**Rattus norvegicus Nephrin (Nphs1) [Q9R044]**

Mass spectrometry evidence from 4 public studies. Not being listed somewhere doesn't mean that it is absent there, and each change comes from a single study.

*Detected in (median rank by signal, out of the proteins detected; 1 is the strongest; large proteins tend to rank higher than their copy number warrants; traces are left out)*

• glomerulus; #440 of 6200 (1 study)
• urine; #1100 of 1900 (1 study)
• kidney tubules; #2100 of 5900 (1 study)
• kidney; #4100 of 7300 (3 studies, 3000 to 4200)

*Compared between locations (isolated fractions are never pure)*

• tubules vs glomeruli, after ex vivo perifusion — Rattus norvegicus — 13x lower (n=3)